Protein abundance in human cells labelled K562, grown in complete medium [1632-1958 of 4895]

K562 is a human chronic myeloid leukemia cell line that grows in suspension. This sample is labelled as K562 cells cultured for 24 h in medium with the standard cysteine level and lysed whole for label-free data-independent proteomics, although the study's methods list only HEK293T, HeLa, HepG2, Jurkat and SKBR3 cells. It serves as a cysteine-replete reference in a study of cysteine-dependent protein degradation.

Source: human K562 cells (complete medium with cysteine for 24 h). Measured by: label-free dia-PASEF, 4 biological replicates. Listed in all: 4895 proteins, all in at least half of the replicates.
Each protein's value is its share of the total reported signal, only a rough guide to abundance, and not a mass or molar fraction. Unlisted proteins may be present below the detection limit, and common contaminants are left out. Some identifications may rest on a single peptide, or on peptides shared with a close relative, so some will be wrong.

1632. GEMIN5, Gem-associated protein 5	68 ppm
1633. SRSF11, Serine/arginine-rich splicing factor 11	68 ppm
1634. SCAF4, SR-related and CTD-associated factor 4	68 ppm
1635. USP8, Ubiquitin carboxyl-terminal hydrolase 8	68 ppm
1636. ACOT13, Acyl-coenzyme A thioesterase 13	68 ppm
1637. RBM27, RNA-binding protein 27	68 ppm
1638. RBM42, RNA-binding protein 42	67 ppm
1639. KPNA6, Importin subunit alpha-7	67 ppm
1640. BBLN, Bublin coiled-coil protein	67 ppm
1641. MACROH2A1, Core histone macro-H2A.1	67 ppm
1642. CRYZL1, Quinone oxidoreductase-like protein 1	67 ppm
1643. SLC7A6OS, Probable RNA polymerase II nuclear localization protein SLC7A6OS	67 ppm
1644. PLD3, 5'-3' exonuclease PLD3	67 ppm
1645. GRWD1, Glutamate-rich WD repeat-containing protein 1	67 ppm
1646. ACTR3, Actin-related protein 3	67 ppm
1647. TRAPPC3, Trafficking protein particle complex subunit 3	67 ppm
1648. SP3, Transcription factor Sp3	67 ppm
1649. PPP1CA, Serine/threonine-protein phosphatase PP1-alpha catalytic subunit	67 ppm
1650. NRDC, Nardilysin	67 ppm
1651. PPIL1, Peptidyl-prolyl cis-trans isomerase-like 1	67 ppm
1652. CNOT3, CCR4-NOT transcription complex subunit 3	66 ppm
1653. PTTG1, Securin	66 ppm
1654. SLC25A5, ADP/ATP translocase 2	66 ppm
1655. ARPC2, Actin-related protein 2/3 complex subunit 2	66 ppm
1656. KLC1, Kinesin light chain 1	66 ppm
1657. APEH, Acylamino-acid-releasing enzyme	66 ppm
1658. PDCL3, Phosducin-like protein 3	66 ppm
1659. CPSF7, Cleavage and polyadenylation specificity factor subunit 7	66 ppm
1660. EIF2B3, Translation initiation factor eIF2B subunit gamma	66 ppm
1661. EIF3CL/EIF3C, Eukaryotic translation initiation factor 3 subunit C-like protein	66 ppm
1662. POLR3K, DNA-directed RNA polymerase III subunit RPC10	66 ppm
1663. TIA1, Cytotoxic granule associated RNA binding protein TIA1	66 ppm
1664. RNF220, E3 ubiquitin-protein ligase RNF220	66 ppm
1665. TMEM263, Transmembrane protein 263	66 ppm
1666. SLTM, SAFB-like transcription modulator	66 ppm
1667. MRPL40, Large ribosomal subunit protein mL40	66 ppm
1668. CHRAC1, Chromatin accessibility complex protein 1	66 ppm
1669. NSRP1, Nuclear speckle splicing regulatory protein 1	66 ppm
1670. NDE1, Nuclear distribution protein nudE homolog 1	66 ppm
1671. ISOC1, Isochorismatase domain-containing protein 1	66 ppm
1672. ZNF143, Zinc finger protein 143	65 ppm
1673. ASAH1, Acid ceramidase	65 ppm
1674. GPATCH4, G patch domain-containing protein 4	65 ppm
1675. LSR, Lipolysis-stimulated lipoprotein receptor	65 ppm
1676. NSUN2, RNA cytosine C(5)-methyltransferase NSUN2	65 ppm
1677. OAT, Ornithine aminotransferase, mitochondrial	65 ppm
1678. PER3, Period circadian protein homolog 3	65 ppm
1679. CETN3, Centrin-3	65 ppm
1680. GRSF1, G-rich sequence factor 1	65 ppm
1681. NEK1, Serine/threonine-protein kinase Nek1	65 ppm
1682. PHF23, PHD finger protein 23	65 ppm
1683. FARSB, Phenylalanine--tRNA ligase beta subunit	65 ppm
1684. PAGE2B/PAGE2, Putative G antigen family E member 3	65 ppm
1685. POLR3C, DNA-directed RNA polymerase III subunit RPC3	65 ppm
1686. UBL5, Ubiquitin-like protein 5	65 ppm
1687. MRPL32, Large ribosomal subunit protein bL32m	65 ppm
1688. PLXNB2, Plexin-B2	65 ppm
1689. ANXA11, Annexin A11	65 ppm
1690. VPS28, Vacuolar protein sorting-associated protein 28 homolog	64 ppm
1691. DNAJB11, DnaJ homolog subfamily B member 11	64 ppm
1692. IDI1, Isopentenyl-diphosphate Delta-isomerase 1	64 ppm
1693. DYNC1LI1, Cytoplasmic dynein 1 light intermediate chain 1	64 ppm
1694. BOD1L1, Biorientation of chromosomes in cell division protein 1-like 1	64 ppm
1695. IARS1, Isoleucine--tRNA ligase, cytoplasmic	64 ppm
1696. SLC2A1, Solute carrier family 2, facilitated glucose transporter member 1	64 ppm
1697. NOSIP, Nitric oxide synthase-interacting protein	64 ppm
1698. EIF3H, Eukaryotic translation initiation factor 3 subunit H	64 ppm
1699. IFI30, Gamma-interferon-inducible lysosomal thiol reductase	64 ppm
1700. XPO7, Exportin-7	64 ppm
1701. EIF4EBP2, Eukaryotic translation initiation factor 4E-binding protein 2	64 ppm
1702. FLOT1, Flotillin-1	64 ppm
1703. CKS2, Cyclin-dependent kinases regulatory subunit 2	64 ppm
1704. ACOT7, Cytosolic acyl coenzyme A thioester hydrolase	64 ppm
1705. ERO1A, ERO1-like protein alpha	64 ppm
1706. PTPA, Serine/threonine-protein phosphatase 2A activator	64 ppm
1707. KIF5B, Kinesin-1 heavy chain	63 ppm
1708. BRD4, Bromodomain-containing protein 4	63 ppm
1709. CISD1, CDGSH iron-sulfur domain-containing protein 1	63 ppm
1710. PPP1R7, Protein phosphatase 1 regulatory subunit 7	63 ppm
1711. GPATCH8, G patch domain-containing protein 8	63 ppm
1712. PYCARD, Apoptosis-associated speck-like protein containing a CARD	63 ppm
1713. GTF2F2, General transcription factor IIF subunit 2	63 ppm
1714. RMI2, RecQ-mediated genome instability protein 2	63 ppm
1715. SERPINB1, Leukocyte elastase inhibitor	63 ppm
1716. CORO1B, Coronin-1B	63 ppm
1717. RGS10, Regulator of G-protein signaling 10	63 ppm
1718. BLMH, Bleomycin hydrolase	63 ppm
1719. C2orf88, Small membrane A-kinase anchor protein	63 ppm
1720. UBE2B, Ubiquitin-conjugating enzyme E2 B	62 ppm
1721. IFTAP, Intraflagellar transport-associated protein	62 ppm
1722. FARSA, Phenylalanine--tRNA ligase alpha subunit	62 ppm
1723. MBD2, Methyl-CpG-binding domain protein 2	62 ppm
1724. GADD45GIP1, Large ribosomal subunit protein mL64	62 ppm
1725. SVBP, Small vasohibin-binding protein	62 ppm
1726. HSPBP1, Hsp70-binding protein 1	62 ppm
1727. HARS1, Histidine--tRNA ligase, cytoplasmic	62 ppm
1728. CSDE1, Cold shock domain-containing protein E1	62 ppm
1729. POLR1C, DNA-directed RNA polymerases I and III subunit RPAC1	62 ppm
1730. CORO1C, Coronin-1C	62 ppm
1731. CDKN2AIP, CDKN2A-interacting protein	62 ppm
1732. MCTS1, Malignant T-cell-amplified sequence 1	62 ppm
1733. ARL8B, ADP-ribosylation factor-like protein 8B	62 ppm
1734. TTLL12, Tubulin--tyrosine ligase-like protein 12	62 ppm
1735. CCDC174, Coiled-coil domain-containing protein 174	62 ppm
1736. SEPTIN2, Septin-2	62 ppm
1737. ADSS2, Adenylosuccinate synthetase isozyme 2	62 ppm
1738. EIF3L, Eukaryotic translation initiation factor 3 subunit L	62 ppm
1739. MCM5, DNA replication licensing factor MCM5	61 ppm
1740. LIMD1, LIM domain-containing protein 1	61 ppm
1741. RUFY1, RUN and FYVE domain-containing protein 1	61 ppm
1742. ECH1, Delta(3,5)-Delta(2,4)-dienoyl-CoA isomerase, mitochondrial	61 ppm
1743. EIF3D, Eukaryotic translation initiation factor 3 subunit D	61 ppm
1744. ESF1, ESF1 homolog	61 ppm
1745. KPNA1, Importin subunit alpha-5	61 ppm
1746. PWP1, Periodic tryptophan protein 1 homolog	61 ppm
1747. SNX6, Sorting nexin-6	61 ppm
1748. PDCD6, Programmed cell death protein 6	61 ppm
1749. NOP56, Nucleolar protein 56	61 ppm
1750. HIC2, Hypermethylated in cancer 2 protein	61 ppm
1751. SRGN, Serglycin	60 ppm
1752. GSE1, Genetic suppressor element 1	60 ppm
1753. RSF1, Remodeling and spacing factor 1	60 ppm
1754. UPF1, Regulator of nonsense transcripts 1	60 ppm
1755. PAM16, Mitochondrial import inner membrane translocase subunit TIM16	60 ppm
1756. CMC4, Cx9C motif-containing protein 4	60 ppm
1757. PAPOLA, Poly(A) polymerase alpha	60 ppm
1758. PDXK, Pyridoxal kinase	60 ppm
1759. SNX1, Sorting nexin-1	60 ppm
1760. RANBP9, Ran-binding protein 9	60 ppm
1761. NUMB, Protein numb homolog	60 ppm
1762. THOP1, Thimet oligopeptidase	60 ppm
1763. PFAS, Phosphoribosylformylglycinamidine synthase	60 ppm
1764. EIPR1, EARP and GARP complex-interacting protein 1	60 ppm
1765. SORBS1, Sorbin and SH3 domain-containing protein 1	60 ppm
1766. MAP1LC3B2/MAP1LC3B, Microtubule-associated protein 1 light chain 3 beta 2	60 ppm
1767. ABHD14B, Putative protein-lysine deacylase ABHD14B	60 ppm
1768. HGH1, Protein HGH1 homolog	60 ppm
1769. SCRIB, Protein scribble homolog	59 ppm
1770. TIPRL, TIP41-like protein	59 ppm
1771. SIKE1, Suppressor of IKBKE 1	59 ppm
1772. SPTAN1, Spectrin alpha chain, non-erythrocytic 1	59 ppm
1773. PSMG1, Proteasome assembly chaperone 1	59 ppm
1774. NKAP, NF-kappa-B-activating protein	59 ppm
1775. GOLGB1, Golgin subfamily B member 1	59 ppm
1776. PRPF6, Pre-mRNA-processing factor 6	58 ppm
1777. XPOT, Exportin-T	58 ppm
1778. PPIL3, Peptidyl-prolyl cis-trans isomerase-like 3	58 ppm
1779. FAM114A2, Protein FAM114A2	58 ppm
1780. PAFAH1B1, Platelet-activating factor acetylhydrolase IB subunit beta	58 ppm
1781. ERCC6L, DNA excision repair protein ERCC-6-like	58 ppm
1782. EDARADD, Ectodysplasin-A receptor-associated adapter protein	58 ppm
1783. DIABLO, Diablo IAP-binding mitochondrial protein	58 ppm
1784. KPNA2, Importin subunit alpha-1	58 ppm
1785. PPP4R3A, Serine/threonine-protein phosphatase 4 regulatory subunit 3A	58 ppm
1786. CASC3, Protein CASC3	58 ppm
1787. PAIP1, Polyadenylate-binding protein-interacting protein 1	58 ppm
1788. RABEP2, Rab GTPase-binding effector protein 2	57 ppm
1789. TANK, TRAF family member-associated NF-kappa-B activator	57 ppm
1790. SMARCC2, SWI/SNF complex subunit SMARCC2	57 ppm
1791. ITPA, Inosine triphosphate pyrophosphatase	57 ppm
1792. AKAP8, A-kinase anchor protein 8	57 ppm
1793. TOMM20, Mitochondrial import receptor subunit TOM20 homolog	57 ppm
1794. USP9X, Ubiquitin carboxyl-terminal hydrolase 9X	57 ppm
1795. CLIC2, Chloride intracellular channel protein 2	57 ppm
1796. PPP2CA, Serine/threonine-protein phosphatase 2A catalytic subunit alpha isoform	57 ppm
1797. CBL, E3 ubiquitin-protein ligase CBL	57 ppm
1798. STEEP1, STING ER exit protein	57 ppm
1799. RARS1, Arginine--tRNA ligase, cytoplasmic	57 ppm
1800. GNS, N-acetylglucosamine-6-sulfatase	57 ppm
1801. PUS7, Pseudouridylate synthase 7 homolog	57 ppm
1802. SH3BP5L, SH3 domain-binding protein 5-like	57 ppm
1803. SMAP2, Stromal membrane-associated protein 2	57 ppm
1804. TXNDC9, Thioredoxin domain-containing protein 9	57 ppm
1805. TMA16, Translation machinery-associated protein 16	57 ppm
1806. NDRG2, Protein NDRG2	57 ppm
1807. FDX2, Ferredoxin-2, mitochondrial	57 ppm
1808. FBXO30, F-box only protein 30	57 ppm
1809. WASF2, Actin-binding protein WASF2	57 ppm
1810. DNAJC2, DnaJ homolog subfamily C member 2	57 ppm
1811. POLR2K, DNA-directed RNA polymerases I, II, and III subunit RPABC4	56 ppm
1812. PDRG1, p53 and DNA damage-regulated protein 1	56 ppm
1813. GIGYF2, GRB10-interacting GYF protein 2	56 ppm
1814. NECAP2, Adaptin ear-binding coat-associated protein 2	56 ppm
1815. PPME1, Protein phosphatase methylesterase 1	56 ppm
1816. RNMT, mRNA cap guanine-N(7) methyltransferase	56 ppm
1817. EIF3A, Eukaryotic translation initiation factor 3 subunit A	56 ppm
1818. HMGCS1, Hydroxymethylglutaryl-CoA synthase, cytoplasmic	56 ppm
1819. PRKCB, Protein kinase C beta type	56 ppm
1820. GPSM3, G-protein-signaling modulator 3	56 ppm
1821. NCBP1, Nuclear cap-binding protein subunit 1	56 ppm
1822. IRGQ, Immunity-related GTPase family Q protein	56 ppm
1823. ATP6V1A, V-type proton ATPase catalytic subunit A	56 ppm
1824. ZCCHC9, Zinc finger CCHC domain-containing protein 9	56 ppm
1825. RRM2, Ribonucleoside-diphosphate reductase subunit M2	56 ppm
1826. NAPA, Alpha-soluble NSF attachment protein	56 ppm
1827. GMEB1, Glucocorticoid modulatory element-binding protein 1	56 ppm
1828. DNM2, Dynamin-2	56 ppm
1829. RAD21, Double-strand-break repair protein rad21 homolog	56 ppm
1830. SRP19, Signal recognition particle 19 kDa protein	56 ppm
1831. FAM168B, Myelin-associated neurite-outgrowth inhibitor	55 ppm
1832. MRPL34, Large ribosomal subunit protein bL34m	55 ppm
1833. CD59, CD59 glycoprotein	55 ppm
1834. THTPA, Thiamine-triphosphatase	55 ppm
1835. GATAD2A, Transcriptional repressor p66-alpha	55 ppm
1836. ACSS2, Acetyl-coenzyme A synthetase, cytoplasmic	55 ppm
1837. DDX42, ATP-dependent RNA helicase DDX42	55 ppm
1838. PRPS2, Ribose-phosphate pyrophosphokinase 2	55 ppm
1839. GFUS, GDP-L-fucose synthase	55 ppm
1840. SKIC8, Superkiller complex protein 8	55 ppm
1841. FAM162A, Protein FAM162A	55 ppm
1842. LIN52, Protein lin-52 homolog	55 ppm
1843. UNC45A, Protein unc-45 homolog A	55 ppm
1844. AKAP8L, A-kinase anchor protein 8-like	55 ppm
1845. LSM14B, Protein LSM14 homolog B	55 ppm
1846. PDE4DIP, Myomegalin	55 ppm
1847. RCN3, Reticulocalbin-3	55 ppm
1848. RAB35, Ras-related protein Rab-35	55 ppm
1849. IQGAP1, Ras GTPase-activating-like protein IQGAP1	55 ppm
1850. PFKL, ATP-dependent 6-phosphofructokinase, liver type	55 ppm
1851. ZMYND8, MYND-type zinc finger-containing chromatin reader ZMYND8	55 ppm
1852. ZKSCAN1, Zinc finger protein with KRAB and SCAN domains 1	55 ppm
1853. RO60, RNA-binding protein RO60	54 ppm
1854. XPO5, Exportin-5	54 ppm
1855. CNOT1, CCR4-NOT transcription complex subunit 1	54 ppm
1856. PUM2, Pumilio homolog 2	54 ppm
1857. MAP2K1, Dual specificity mitogen-activated protein kinase kinase 1	54 ppm
1858. GATA2, Endothelial transcription factor GATA-2	54 ppm
1859. STX6, Syntaxin-6	54 ppm
1860. SCAMP3, Secretory carrier-associated membrane protein 3	54 ppm
1861. AHCTF1, Protein ELYS	54 ppm
1862. PROSER2, Proline and serine-rich protein 2	54 ppm
1863. PTPN18, Tyrosine-protein phosphatase non-receptor type 18	54 ppm
1864. FKBP7, Peptidyl-prolyl cis-trans isomerase FKBP7	54 ppm
1865. NOL4L, Nucleolar protein 4-like	54 ppm
1866. CAPN2, Calpain-2 catalytic subunit	54 ppm
1867. GABARAPL2, Gamma-aminobutyric acid receptor-associated protein-like 2	54 ppm
1868. SNX15, Sorting nexin-15	54 ppm
1869. PRRC1, Protein PRRC1	54 ppm
1870. MAPRE2, Microtubule-associated protein RP/EB family member 2	54 ppm
1871. SYNGR2, Synaptogyrin-2	54 ppm
1872. DNAJB6, DnaJ homolog subfamily B member 6	54 ppm
1873. CD47, Leukocyte surface antigen CD47	54 ppm
1874. UGGT1, UDP-glucose:glycoprotein glucosyltransferase 1	54 ppm
1875. FBL, rRNA 2'-O-methyltransferase fibrillarin	54 ppm
1876. CDK6, Cyclin-dependent kinase 6	54 ppm
1877. SCAF8, SR-related and CTD-associated factor 8	53 ppm
1878. BRD8, Bromodomain-containing protein 8	53 ppm
1879. CTU2, Cytoplasmic tRNA 2-thiolation protein 2	53 ppm
1880. SMARCE1, SWI/SNF-related matrix-associated actin-dependent regulator of chromatin subfamily E member 1	53 ppm
1881. ACAT1, Acetyl-CoA acetyltransferase, mitochondrial	53 ppm
1882. ARF5, ADP-ribosylation factor 5	53 ppm
1883. RTCB, RNA-splicing ligase RtcB homolog	53 ppm
1884. FYTTD1, UAP56-interacting factor	53 ppm
1885. ERC1, ELKS/Rab6-interacting/CAST family member 1	53 ppm
1886. C11orf54, Ester hydrolase C11orf54	53 ppm
1887. VARS1, Valine--tRNA ligase	53 ppm
1888. SLC16A1, Monocarboxylate transporter 1	53 ppm
1889. LRPPRC, Leucine-rich PPR motif-containing protein, mitochondrial	53 ppm
1890. DDX19A, ATP-dependent RNA helicase DDX19A	53 ppm
1891. NUDCD1, NudC domain-containing protein 1	53 ppm
1892. CDC42, Cell division control protein 42 homolog	53 ppm
1893. COPG1, Coatomer subunit gamma-1	53 ppm
1894. SNX2, Sorting nexin-2	53 ppm
1895. SSNA1, Microtubule nucleation factor SSNA1	53 ppm
1896. RAP1B, Ras-related protein Rap-1b	53 ppm
1897. GPATCH11, G patch domain-containing protein 11	53 ppm
1898. SYNJ1, Synaptojanin-1	53 ppm
1899. TRIM44, Tripartite motif-containing protein 44	53 ppm
1900. PCBP3, Poly(rC)-binding protein 3	53 ppm
1901. RPA1, Replication protein A 70 kDa DNA-binding subunit	52 ppm
1902. CARS1, Cysteine--tRNA ligase, cytoplasmic	52 ppm
1903. DLST, Dihydrolipoyllysine-residue succinyltransferase component of 2-oxoglutarate dehydrogenase complex, mitochondrial	52 ppm
1904. SMC2, Structural maintenance of chromosomes protein 2	52 ppm
1905. PDCD4, Programmed cell death protein 4	52 ppm
1906. C14orf119, Uncharacterized protein C14orf119	52 ppm
1907. HAUS1, HAUS augmin-like complex subunit 1	52 ppm
1908. STAG2, Cohesin subunit SA-2	52 ppm
1909. RAB6A, Ras-related protein Rab-6A	52 ppm
1910. ALDH9A1, 4-trimethylaminobutyraldehyde dehydrogenase	52 ppm
1911. NAA50, N-alpha-acetyltransferase 50	52 ppm
1912. ATP6V1E1, V-type proton ATPase subunit E 1	52 ppm
1913. THOC1, THO complex subunit 1	52 ppm
1914. Mgu, Uroporphyrinogen-III synthase	52 ppm
1915. RIDA, 2-iminobutanoate/2-iminopropanoate deaminase	52 ppm
1916. CRELD2, Protein disulfide isomerase CRELD2	51 ppm
1917. AAGAB, Alpha- and gamma-adaptin-binding protein p34	51 ppm
1918. IMMT, MICOS complex subunit MIC60	51 ppm
1919. TOMM34, Mitochondrial import receptor subunit TOM34	51 ppm
1920. SCAF1, Splicing factor, arginine/serine-rich 19	51 ppm
1921. ASF1A, Histone chaperone ASF1A	51 ppm
1922. RPL37A, Large ribosomal subunit protein eL43	51 ppm
1923. RYBP, RING1 and YY1-binding protein	51 ppm
1924. MOB1A/MOB1B, MOB kinase activator 1A	51 ppm
1925. RPS19BP1, Active regulator of SIRT1	51 ppm
1926. BROX, BRO1 domain-containing protein BROX	51 ppm
1927. SMARCC1, SWI/SNF complex subunit SMARCC1	51 ppm
1928. ALDH1A1, Aldehyde dehydrogenase 1A1	51 ppm
1929. SIPA1, Signal-induced proliferation-associated protein 1	51 ppm
1930. IGBP1, Immunoglobulin-binding protein 1	51 ppm
1931. ACTR1A, Alpha-centractin	51 ppm
1932. GTPBP3, 5-taurinomethyluridine-[tRNA] synthase subunit GTPB3, mitochondrial	51 ppm
1933. PGP, Glycerol-3-phosphate phosphatase	51 ppm
1934. GALE, UDP-glucose 4-epimerase	51 ppm
1935. USP7, Ubiquitin carboxyl-terminal hydrolase 7	51 ppm
1936. SART3, Spliceosome associated factor 3, U4/U6 recycling protein	51 ppm
1937. CA8, Carbonic anhydrase-related protein	51 ppm
1938. NMT1, Glycylpeptide N-tetradecanoyltransferase 1	51 ppm
1939. EPN1, Epsin-1	51 ppm
1940. UBR5, E3 ubiquitin-protein ligase UBR5	51 ppm
1941. RNF214, RING finger protein 214	50 ppm
1942. PKLR, Pyruvate kinase PKLR	50 ppm
1943. MCAM, Cell surface glycoprotein MUC18	50 ppm
1944. ACO2, Aconitate hydratase, mitochondrial	50 ppm
1945. DDOST, Dolichyl-diphosphooligosaccharide--protein glycosyltransferase 48 kDa subunit	50 ppm
1946. KDM1A, Lysine-specific histone demethylase 1A	50 ppm
1947. ARFIP1, Arfaptin-1	50 ppm
1948. ZC3H13, Zinc finger CCCH domain-containing protein 13	50 ppm
1949. CT47A1, Cancer/testis antigen 47A	50 ppm
1950. CCDC59, Thyroid transcription factor 1-associated protein 26	50 ppm
1951. RAB14, Ras-related protein Rab-14	50 ppm
1952. SEC63, Translocation protein SEC63 homolog	50 ppm
1953. TLE3, Transducin-like enhancer protein 3	50 ppm
1954. USF2, Upstream stimulatory factor 2	50 ppm
1955. SUGP2, SURP and G-patch domain-containing protein 2	50 ppm
1956. CWC25, Pre-mRNA-splicing factor CWC25 homolog	50 ppm
1957. DLAT, Dihydrolipoyllysine-residue acetyltransferase component of pyruvate dehydrogenase complex, mitochondrial	50 ppm
1958. ACY1, Aminoacylase-1	50 ppm